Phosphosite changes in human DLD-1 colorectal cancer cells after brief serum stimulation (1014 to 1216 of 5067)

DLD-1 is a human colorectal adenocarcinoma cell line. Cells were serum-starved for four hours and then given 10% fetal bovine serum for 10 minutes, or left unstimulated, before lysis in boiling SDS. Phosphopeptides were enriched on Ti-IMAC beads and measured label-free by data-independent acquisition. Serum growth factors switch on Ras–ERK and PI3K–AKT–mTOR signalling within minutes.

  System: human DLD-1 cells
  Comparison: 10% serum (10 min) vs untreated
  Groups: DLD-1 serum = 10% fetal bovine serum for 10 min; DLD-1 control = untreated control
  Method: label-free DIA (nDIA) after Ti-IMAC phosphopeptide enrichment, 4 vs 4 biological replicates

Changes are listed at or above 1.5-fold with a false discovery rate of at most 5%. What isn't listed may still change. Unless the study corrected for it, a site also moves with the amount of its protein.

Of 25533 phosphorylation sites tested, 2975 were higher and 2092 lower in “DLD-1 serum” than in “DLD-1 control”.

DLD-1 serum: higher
  HJURP S128, Holliday junction recognition protein [Q8NCD3] | 15×, 4/4 agree, q=0.02
  PHRF1 S306, PHD and RING finger domain-containing protein 1 [Q9P1Y6] | 15×, 4/4 agree, q=0.02
  LNPK S194, Endoplasmic reticulum junction formation protein lunapark [Q9C0E8] | 15×, 4/4 agree, q=3e-06
  LRRFIP1 S300, Leucine-rich repeat flightless-interacting protein 1 [Q32MZ4] | 15×, 4/4 agree, q=0.004
  SRCAP S2725, Helicase SRCAP [Q6ZRS2] | 15×, 4/4 agree, q=0.005
  RPS6KA5 S376, Ribosomal protein S6 kinase alpha-5 [O75582] | 15×, 4/4 agree, q=0.04
  CIC S1855, Protein capicua homolog [Q96RK0] | 15×, 4/4 agree, q=0.002
  EYA3 S256, Protein phosphatase EYA3 [Q99504] | 15×, 4/4 agree, q=9e-05
  RBM14 S280, RNA-binding protein 14 [Q96PK6] | 15×, 4/4 agree, q=0.002
  OTUD1 S216, OTU domain-containing protein 1 [Q5VV17] | 15×, 4/4 agree, q=0.02
  KDM4A S410, Lysine-specific demethylase 4A [O75164] | 15×, 4/4 agree, q=0.04
  OTUD4 S349, OTU domain-containing protein 4 [Q01804] | 15×, 4/4 agree, q=0.03
  BLTP1 Y1584, Bridge-like lipid transfer protein family member 1 [Q2LD37] | 15×, 4/4 agree, q=0.0005
  POLE S1297, DNA polymerase epsilon catalytic subunit A [Q07864] | 15×, 4/4 agree, q=0.006
  TOB2 T244, Protein Tob2 [Q14106] | 15×, 4/4 agree, q=0.02
  RGPD4 S919, RanBP2-like and GRIP domain-containing protein 4 [Q7Z3J3] | 15×, 4/4 agree, q=0.006
  RPS6KB1 T444, Ribosomal protein S6 kinase beta-1 [P23443] | 15×, 4/4 agree, q=0.02
  RNF6 S219, E3 ubiquitin-protein ligase RNF6 [Q9Y252] | 15×, 4/4 agree, q=0.02
  FAT1 S4357, Protocadherin Fat 1 [Q14517] | 14×, 4/4 agree, q=0.008
  CDC42BPA S674, Serine/threonine-protein kinase MRCK alpha [Q5VT25] | 14×, 4/4 agree, q=0.008
  SRRT S136, Serrate RNA effector molecule homolog [Q9BXP5] | 14×, 4/4 agree, q=0.002
  PHLPP1 S353, PH domain leucine-rich repeat-containing protein phosphatase 1 [O60346] | 14×, 4/4 agree, q=7e-05
  RSF1 S392, Remodeling and spacing factor 1 [Q96T23] | 14×, 4/4 agree, q=0.0004
  NELFA T277, Negative elongation factor A [Q9H3P2] | 14×, 4/4 agree, q=0.001
  FAM83B S914, Protein FAM83B [Q5T0W9] | 14×, 4/4 agree, q=0.003
  RGPD8 S1287, RANBP2-like and GRIP domain-containing protein 8 [O14715] | 14×, 4/4 agree, q=0.03
  ATG2A S765, Autophagy-related protein 2 homolog A [Q2TAZ0] | 14×, 4/4 agree, q=0.004
  SVIL T907, Supervillin [O95425] | 14×, 4/4 agree, q=0.004
  KIAA0586 Y1477, Protein TALPID3 [Q9BVV6] | 14×, 4/4 agree, q=0.01
  FBLIM1 S61, Filamin-binding LIM protein 1 [Q8WUP2] | 14×, 4/4 agree, q=0.03
  DDRGK1 S150, DDRGK domain-containing protein 1 [Q96HY6] | 14×, 4/4 agree, q=0.0002
  EIF5 S8, Eukaryotic translation initiation factor 5 [P55010] | 14×, 4/4 agree, q=0.008
  AHCTF1 S1278, Protein ELYS [Q8WYP5] | 14×, 4/4 agree, q=0.004
  LRRC41 S276, Leucine-rich repeat-containing protein 41 [Q15345] | 14×, 4/4 agree, q=0.004
  SHROOM3 S540, Protein Shroom3 [Q8TF72] | 14×, 4/4 agree, q=1e-05
  PRPF6 Y222, Pre-mRNA-processing factor 6 [O94906] | 14×, 4/4 agree, q=0.05
  TRIO S2477, Triple functional domain protein [O75962] | 14×, 4/4 agree, q=0.005
  SUGP2 S96, SURP and G-patch domain-containing protein 2 [Q8IX01] | 14×, 4/4 agree, q=0.007
  KATNIP T258, Katanin-interacting protein [O60303] | 14×, 4/4 agree, q=0.02
  ZNRD2 S103, Protein ZNRD2 [O60232] | 14×, 4/4 agree, q=4e-05
  AKAP1 S592, A-kinase anchor protein 1, mitochondrial [Q92667] | 14×, 4/4 agree, q=0.04
  CAPRIN2 S660, Caprin-2 [Q6IMN6] | 14×, 4/4 agree, q=0.04
  OSBPL3 S173, Oxysterol-binding protein-related protein 3 [Q9H4L5] | 14×, 4/4 agree, q=0.0005
  ZC3H14 S343, Zinc finger CCCH domain-containing protein 14 [Q6PJT7] | 14×, 4/4 agree, q=0.0004
  MTDH S311, Protein LYRIC [Q86UE4] | 14×, 4/4 agree, q=0.002
  RC3H2 T984, Roquin-2 [Q9HBD1] | 14×, 4/4 agree, q=0.03
  WAPL S156, Wings apart-like protein homolog [Q7Z5K2] | 14×, 4/4 agree, q=0.03
  REEP3 S187, Receptor expression-enhancing protein 3 [Q6NUK4] | 14×, 4/4 agree, q=0.01
  JPT2 S45, Jupiter microtubule associated homolog 2 [Q9H910] | 14×, 4/4 agree, q=0.0002
  RBM14 Y558, RNA-binding protein 14 [Q96PK6] | 14×, 4/4 agree, q=0.05
  HNF4G S99, Hepatocyte nuclear factor 4-gamma [Q14541] | 14×, 4/4 agree, q=0.002
  PAWR T8, PRKC apoptosis WT1 regulator protein [Q96IZ0] | 13×, 4/4 agree, q=0.02
  UBAP1 S205, Ubiquitin-associated protein 1 [Q9NZ09] | 13×, 4/4 agree, q=0.006
  TANK S257, TRAF family member-associated NF-kappa-B activator [Q92844] | 13×, 4/4 agree, q=0.01
  ZCCHC14 S210, Zinc finger CCHC domain-containing protein 14 [Q8WYQ9] | 13×, 4/4 agree, q=0.009
  NHSL1 T1392, NHS-like protein 1 [Q5SYE7] | 13×, 4/4 agree, q=5e-05
  ORC3 S207, Origin recognition complex subunit 3 [Q9UBD5] | 13×, 4/4 agree, q=0.01
  MGRN1 S337, E3 ubiquitin-protein ligase MGRN1 [O60291] | 13×, 4/4 agree, q=0.03
  C2CD5 S657, C2 domain-containing protein 5 [Q86YS7] | 13×, 4/4 agree, q=0.005
  ARID4B S666, AT-rich interactive domain-containing protein 4B [Q4LE39] | 13×, 4/4 agree, q=2e-05
  FOXN2 S273, Forkhead box protein N2 [P32314] | 13×, 4/4 agree, q=0.002
  ZC3H11A S290, Zinc finger CCCH domain-containing protein 11A [O75152] | 13×, 4/4 agree, q=7e-07
  OXR1 S307, Oxidation resistance protein 1 [Q8N573] | 13×, 4/4 agree, q=0.01
  ATXN2 S642, Ataxin-2 [Q99700] | 13×, 4/4 agree, q=0.02
  INO80C S46, INO80 complex subunit C [Q6PI98] | 13×, 4/4 agree, q=0.03
  MISP S541, Mitotic interactor and substrate of PLK1 [Q8IVT2] | 13×, 4/4 agree, q=0.0001
  SRPRB T220, Signal recognition particle receptor subunit beta [Q9Y5M8] | 13×, 4/4 agree, q=0.007
  RAB3GAP1 S537, Rab3 GTPase-activating protein catalytic subunit [Q15042] | 13×, 4/4 agree, q=0.0004
  DALRD3 S209, DALR anticodon-binding domain-containing protein 3 [Q5D0E6] | 13×, 4/4 agree, q=0.005
  CKS1B S39, Cyclin-dependent kinases regulatory subunit 1 [P61024] | 13×, 4/4 agree, q=0.009
  USP35 S613, Ubiquitin carboxyl-terminal hydrolase 35 [Q9P2H5] | 13×, 4/4 agree, q=0.0001
  NSD3 S637, Histone-lysine N-methyltransferase NSD3 [Q9BZ95] | 13×, 4/4 agree, q=0.004
  SEPTIN8 S20, Septin-8 [Q92599] | 13×, 4/4 agree, q=4e-05
  ZBTB11 S511, Zinc finger and BTB domain-containing protein 11 [O95625] | 13×, 4/4 agree, q=5e-05
  PSRC1 S175, Proline/serine-rich coiled-coil protein 1 [Q6PGN9] | 13×, 4/4 agree, q=0.05
  MLH3 S746, DNA mismatch repair protein Mlh3 [Q9UHC1] | 13×, 4/4 agree, q=0.01
  SOX9 T239, Transcription factor SOX-9 [P48436] | 13×, 4/4 agree, q=0.04
  KLF13 S268, Krueppel-like factor 13 [Q9Y2Y9] | 13×, 4/4 agree, q=0.003
  KDM6B T637, Lysine-specific demethylase 6B [O15054] | 13×, 4/4 agree, q=0.004
  EMD Y59, Emerin [P50402] | 13×, 4/4 agree, q=0.03
  MINK1 S916, Misshapen-like kinase 1 [Q8N4C8] | 13×, 4/4 agree, q=0.01
  SLC19A1 S583, Reduced folate transporter [P41440] | 13×, 4/4 agree, q=0.001
  KMT2C S1919, Histone-lysine N-methyltransferase 2C [Q8NEZ4] | 12×, 4/4 agree, q=0.0004
  MARK2 S380, Serine/threonine-protein kinase MARK2 [Q7KZI7] | 12×, 4/4 agree, q=0.001
  NHS S1542, Actin remodeling regulator NHS [Q6T4R5] | 12×, 4/4 agree, q=0.007
  WIZ S1309, Protein Wiz [O95785] | 12×, 4/4 agree, q=9e-05
  USP20 S333, Ubiquitin carboxyl-terminal hydrolase 20 [Q9Y2K6] | 12×, 4/4 agree, q=0.0002
  SNTB1 S225, Beta-1-syntrophin [Q13884] | 12×, 4/4 agree, q=0.002
  BAG4 S7, BAG family molecular chaperone regulator 4 [O95429] | 12×, 4/4 agree, q=0.0009
  ATF6 S16, Cyclic AMP-dependent transcription factor ATF-6 alpha [P18850] | 12×, 4/4 agree, q=0.0002
  FASN S831, Fatty acid synthase [P49327] | 12×, 4/4 agree, q=5e-06
  GTSE1 S247, G2 and S phase-expressed protein 1 [Q9NYZ3] | 12×, 4/4 agree, q=0.0007
  TTN Y17972, Titin [Q8WZ42] | 12×, 4/4 agree, q=0.04
  PTPN13 T1464, Tyrosine-protein phosphatase non-receptor type 13 [Q12923] | 12×, 4/4 agree, q=0.0003
  ADD3 S621, Gamma-adducin [Q9UEY8] | 12×, 4/4 agree, q=0.003
  USP10 S226, Ubiquitin carboxyl-terminal hydrolase 10 [Q14694] | 12×, 4/4 agree, q=0.0003
  SPTY2D1 S495, Protein SPT2 homolog [Q68D10] | 12×, 4/4 agree, q=0.002
  POM121C T965, Nuclear envelope pore membrane protein POM 121C [A8CG34] | 12×, 4/4 agree, q=0.002
  ARFIP2 S72, Arfaptin-2 [P53365] | 12×, 4/4 agree, q=5e-07
  CCNYL1 S88, Cyclin-Y-like protein 1 [Q8N7R7] | 12×, 4/4 agree, q=0.04
  WDR33 T907, pre-mRNA 3' end processing protein WDR33 [Q9C0J8] | 12×, 4/4 agree, q=0.0004

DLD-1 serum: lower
  IMMT S390, MICOS complex subunit MIC60 [Q16891] | 7.5×, 4/4 agree, q=0.008
  LRRC45 S661, Leucine-rich repeat-containing protein 45 [Q96CN5] | 7.5×, 4/4 agree, q=0.003
  FZR1 S151, Fizzy-related protein homolog [Q9UM11] | 7.4×, 4/4 agree, q=0.01
  NHSL1 S1402, NHS-like protein 1 [Q5SYE7] | 7.4×, 4/4 agree, q=0.0002
  ANKLE2 S868, Ankyrin repeat and LEM domain-containing protein 2 [Q86XL3] | 7.4×, 4/4 agree, q=0.02
  PSRC1 S140, Proline/serine-rich coiled-coil protein 1 [Q6PGN9] | 7.4×, 4/4 agree, q=0.03
  CTTN T323, Src substrate cortactin [Q14247] | 7.4×, 4/4 agree, q=0.01
  GPATCH8 S1065, G patch domain-containing protein 8 [Q9UKJ3] | 7.4×, 4/4 agree, q=0.04
  MAST3 S1203, Microtubule-associated serine/threonine-protein kinase 3 [O60307] | 7.3×, 4/4 agree, q=0.003
  ZIC5 Y564, Zinc finger protein ZIC 5 [Q96T25] | 7.3×, 4/4 agree, q=0.01
  KSR1 T274, Kinase suppressor of Ras 1 [Q8IVT5] | 7.3×, 4/4 agree, q=2e-05
  NOL9 S84, Polynucleotide 5'-hydroxyl-kinase NOL9 [Q5SY16] | 7.3×, 4/4 agree, q=0.02
  AGAP1 T303, Arf-GAP with GTPase, ANK repeat and PH domain-containing protein 1 [Q9UPQ3] | 7.3×, 4/4 agree, q=0.0008
  ASH1L S1681, Histone-lysine N-methyltransferase ASH1L [Q9NR48] | 7.3×, 4/4 agree, q=0.05
  MAST2 S130, Microtubule-associated serine/threonine-protein kinase 2 [Q6P0Q8] | 7.3×, 4/4 agree, q=0.02
  DUSP16 S642, Dual specificity protein phosphatase 16 [Q9BY84] | 7.2×, 4/4 agree, q=0.01
  SHROOM3 S660, Protein Shroom3 [Q8TF72] | 7.2×, 4/4 agree, q=0.007
  SUPT5H S818, Transcription elongation factor SPT5 [O00267] | 7.2×, 4/4 agree, q=0.02
  PIKFYVE T90, 1-phosphatidylinositol 3-phosphate 5-kinase [Q9Y2I7] | 7.2×, 4/4 agree, q=0.003
  PRAG1 S743, Inactive tyrosine-protein kinase PRAG1 [Q86YV5] | 7.1×, 4/4 agree, q=0.02
  BLTP3A S444, Bridge-like lipid transfer protein family member 3A [Q6BDS2] | 7.1×, 4/4 agree, q=0.04
  NCOR2 S2194, Nuclear receptor corepressor 2 [Q9Y618] | 7.1×, 4/4 agree, q=0.02
  MAP3K3 S340, Mitogen-activated protein kinase kinase kinase 3 [Q99759] | 7.1×, 4/4 agree, q=0.002
  PPL T1731, Periplakin [O60437] | 7×, 4/4 agree, q=0.03
  MAP2 T1254, Microtubule-associated protein 2 [P11137] | 7×, 4/4 agree, q=0.006
  ARHGEF2 S142, Rho guanine nucleotide exchange factor 2 [Q92974] | 7×, 4/4 agree, q=0.001
  BAG3 S279, BAG family molecular chaperone regulator 3 [O95817] | 7×, 4/4 agree, q=0.02
  POLQ S1635, DNA polymerase theta [O75417] | 7×, 4/4 agree, q=0.02
  FGD3 S547, FYVE, RhoGEF and PH domain-containing protein 3 [Q5JSP0] | 7×, 4/4 agree, q=0.009
  ABL2 S997, Tyrosine-protein kinase ABL2 [P42684] | 6.9×, 4/4 agree, q=0.02
  CDT1 S93, DNA replication factor Cdt1 [Q9H211] | 6.9×, 4/4 agree, q=0.002
  SOS1 S1078, Son of sevenless homolog 1 [Q07889] | 6.9×, 4/4 agree, q=0.02
  SYNPO S819, Synaptopodin [Q8N3V7] | 6.9×, 4/4 agree, q=0.03
  IGF2R Y1583, Cation-independent mannose-6-phosphate receptor [P11717] | 6.9×, 4/4 agree, q=0.004
  CDK13 T1056, Cyclin-dependent kinase 13 [Q14004] | 6.9×, 4/4 agree, q=0.02
  SBNO1 S214, Protein strawberry notch homolog 1 [A3KN83] | 6.9×, 4/4 agree, q=0.03
  MAP4 T82, Microtubule-associated protein 4 [P27816] | 6.8×, 4/4 agree, q=0.04
  TNIP1 S435, TNFAIP3-interacting protein 1 [Q15025] | 6.8×, 4/4 agree, q=0.03
  USP20 T377, Ubiquitin carboxyl-terminal hydrolase 20 [Q9Y2K6] | 6.8×, 4/4 agree, q=0.03
  AGPS T356, Alkyldihydroxyacetonephosphate synthase, peroxisomal [O00116] | 6.8×, 4/4 agree, q=0.02
  TGFB1I1 S186, Transforming growth factor beta-1-induced transcript 1 protein [O43294] | 6.8×, 4/4 agree, q=0.04
  CNKSR1 S305, Connector enhancer of kinase suppressor of ras 1 [Q969H4] | 6.8×, 4/4 agree, q=0.0001
  AHNAK2 S4472, Protein AHNAK2 [Q8IVF2] | 6.7×, 4/4 agree, q=0.002
  SND1 Y421, Staphylococcal nuclease domain-containing protein 1 [Q7KZF4] | 6.7×, 4/4 agree, q=0.02
  HMGN5 T31, High mobility group nucleosome-binding domain-containing protein 5 [P82970] | 6.6×, 4/4 agree, q=0.04
  PDLIM7 S111, PDZ and LIM domain protein 7 [Q9NR12] | 6.6×, 4/4 agree, q=0.04
  C2orf49 S184, Ashwin [Q9BVC5] | 6.6×, 4/4 agree, q=0.006
  SRRM2 S1537, Serine/arginine repetitive matrix protein 2 [Q9UQ35] | 6.6×, 4/4 agree, q=0.04
  ATRX S316, Transcriptional regulator ATRX [P46100] | 6.6×, 4/4 agree, q=0.01
  LARP1 T865, La-related protein 1 [Q6PKG0] | 6.5×, 4/4 agree, q=0.02
  HIVEP2 S1070, Transcription factor HIVEP2 [P31629] | 6.5×, 4/4 agree, q=0.02
  FAM83G S616, Protein FAM83G [A6ND36] | 6.5×, 4/4 agree, q=0.0002
  TIAM1 S726, Rho guanine nucleotide exchange factor TIAM1 [Q13009] | 6.5×, 4/4 agree, q=0.006
  AGO1 S826, Protein argonaute-1 [Q9UL18] | 6.5×, 4/4 agree, q=0.05
  CEP43 S282, Centrosomal protein 43 [O95684] | 6.4×, 4/4 agree, q=0.05
  CEP131 S120, Centrosomal protein of 131 kDa [Q9UPN4] | 6.4×, 4/4 agree, q=0.001
  IBTK S1004, Inhibitor of Bruton tyrosine kinase [Q9P2D0] | 6.4×, 4/4 agree, q=0.0009
  DLGAP4 S744, Disks large-associated protein 4 [Q9Y2H0] | 6.4×, 4/4 agree, q=0.02
  VPS13B S1019, Intermembrane lipid transfer protein VPS13B [Q7Z7G8] | 6.4×, 4/4 agree, q=0.01
  NOP58 S105, Nucleolar protein 58 [Q9Y2X3] | 6.3×, 4/4 agree, q=0.003
  RPL26 S9, Large ribosomal subunit protein uL24 [P61254] | 6.3×, 4/4 agree, q=0.03
  EPS8L3 S17, Epidermal growth factor receptor kinase substrate 8-like protein 3 [Q8TE67] | 6.3×, 4/4 agree, q=0.005
  RABGEF1 S400, Rab5 GDP/GTP exchange factor [Q9UJ41] | 6.3×, 4/4 agree, q=0.01
  CTU2 T428, Cytoplasmic tRNA 2-thiolation protein 2 [Q2VPK5] | 6.3×, 4/4 agree, q=0.004
  NOP2 S67, 28S rRNA (cytosine(4447)-C(5))-methyltransferase [P46087] | 6.3×, 4/4 agree, q=0.03
  CTTN S322, Src substrate cortactin [Q14247] | 6.3×, 4/4 agree, q=0.001
  IRS1 S341, Insulin receptor substrate 1 [P35568] | 6.2×, 4/4 agree, q=0.001
  PAPOLA S553, Poly(A) polymerase alpha [P51003] | 6.2×, 4/4 agree, q=0.03
  ARHGAP45 S592, Rho GTPase-activating protein 45 [Q92619] | 6.2×, 4/4 agree, q=0.04
  EXOC7 S283, Exocyst complex component 7 [Q9UPT5] | 6.2×, 4/4 agree, q=0.02
  ARFGEF2 S590, Brefeldin A-inhibited guanine nucleotide-exchange protein 2 [Q9Y6D5] | 6.1×, 4/4 agree, q=0.05
  USP32 S1361, Ubiquitin carboxyl-terminal hydrolase 32 [Q8NFA0] | 6.1×, 4/4 agree, q=0.03
  CTTNBP2 S1505, Cortactin-binding protein 2 [Q8WZ74] | 6.1×, 4/4 agree, q=0.01
  TNKS1BP1 S1331, 182 kDa tankyrase-1-binding protein [Q9C0C2] | 6.1×, 4/4 agree, q=0.03
  MTMR12 S716, Myotubularin-related protein 12 [Q9C0I1] | 6.1×, 4/4 agree, q=0.04
  ITPRID2 T87, Protein ITPRID2 [P28290] | 6.1×, 4/4 agree, q=0.003
  RANBP3 S333, Ran-binding protein 3 [Q9H6Z4] | 6×, 4/4 agree, q=0.0003
  TRIM28 S138, Transcription intermediary factor 1-beta [Q13263] | 6×, 4/4 agree, q=0.02
  PRKAA1 Y190, 5'-AMP-activated protein kinase catalytic subunit alpha-1 [Q13131] | 6×, 4/4 agree, q=0.04
  AGFG1 T351, Arf-GAP domain and FG repeat-containing protein 1 [P52594] | 6×, 4/4 agree, q=0.02
  NCOR2 T1747, Nuclear receptor corepressor 2 [Q9Y618] | 6×, 4/4 agree, q=0.05
  PCGF6 S345, Polycomb group RING finger protein 6 [Q9BYE7] | 5.9×, 4/4 agree, q=0.05
  ILDR2 S340, Immunoglobulin-like domain-containing receptor 2 [Q71H61] | 5.9×, 4/4 agree, q=0.02
  FAM169A S619, Soluble lamin-associated protein of 75 kDa [Q9Y6X4] | 5.9×, 4/4 agree, q=0.03
  CFDP1 S250, Craniofacial development protein 1 [Q9UEE9] | 5.9×, 4/4 agree, q=0.02
  SLX4 S601, Structure-specific endonuclease subunit SLX4 [Q8IY92] | 5.9×, 4/4 agree, q=0.04
  LPCAT2 S34, Lysophosphatidylcholine acyltransferase 2 [Q7L5N7] | 5.9×, 4/4 agree, q=0.004
  DENND4C S1252, DENN domain-containing protein 4C [Q5VZ89] | 5.8×, 4/4 agree, q=0.01
  TAF15 S355, TATA-binding protein-associated factor 2N [Q92804] | 5.7×, 4/4 agree, q=0.007
  ASXL2 S139, Putative Polycomb group protein ASXL2 [Q76L83] | 5.7×, 4/4 agree, q=0.04
  CEP350 S1256, Centrosome-associated protein 350 [Q5VT06] | 5.7×, 4/4 agree, q=0.01
  PLEKHG3 S1217, Pleckstrin homology domain-containing family G member 3 [A1L390] | 5.7×, 4/4 agree, q=0.002
  PPP4R3A S741, Serine/threonine-protein phosphatase 4 regulatory subunit 3A [Q6IN85] | 5.7×, 4/4 agree, q=0.003
  GTSE1 S364, G2 and S phase-expressed protein 1 [Q9NYZ3] | 5.6×, 4/4 agree, q=0.04
  AHNAK2 S3482, Protein AHNAK2 [Q8IVF2] | 5.6×, 4/4 agree, q=0.002
  NOM1 S135, Nucleolar MIF4G domain-containing protein 1 [Q5C9Z4] | 5.6×, 4/4 agree, q=0.005
  TICRR S836, Treslin [Q7Z2Z1] | 5.6×, 4/4 agree, q=0.006
  NDUFB10 Y26, NADH dehydrogenase [ubiquinone] 1 beta subcomplex subunit 10 [O96000] | 5.6×, 4/4 agree, q=0.04
  FRS2 T132, Fibroblast growth factor receptor substrate 2 [Q8WU20] | 5.6×, 4/4 agree, q=0.04
  ERBIN S1179, Erbin [Q96RT1] | 5.6×, 4/4 agree, q=3e-05
  CDK17 S105, Cyclin-dependent kinase 17 [Q00537] | 5.6×, 4/4 agree, q=0.02
  RPS6KA6 S372, Ribosomal protein S6 kinase alpha-6 [Q9UK32] | 5.6×, 4/4 agree, q=0.002